== TG 18:1_22:1_18:2 ==

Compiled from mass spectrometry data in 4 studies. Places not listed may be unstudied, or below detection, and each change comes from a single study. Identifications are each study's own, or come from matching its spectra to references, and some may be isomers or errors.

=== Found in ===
- blood serum (Mus musculus)	2 studies
- adrenal gland (Mus musculus)	1 study
- brown adipose tissue (Mus musculus)	1 study
- ear skin (Mus musculus)	1 study
- kidney (Mus musculus)	1 study
- liver (Mus musculus)	1 study
- skeletal muscle (Mus musculus)	1 study
- small intestine (Mus musculus)	1 study
- testis (Mus musculus)	1 study
- white adipose tissue (Mus musculus)	1 study
- adipose tissue (Mus musculus)	1 study

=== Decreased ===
- high-fat diet vs chow diet, both with plain water, in serum of adult male C57BL/6 mice: 1.9-fold (n=11)
- Fads2 knockout vs wild type, in liver of 8-10 week old male C57BL/6J mice: 1.9-fold (n=3)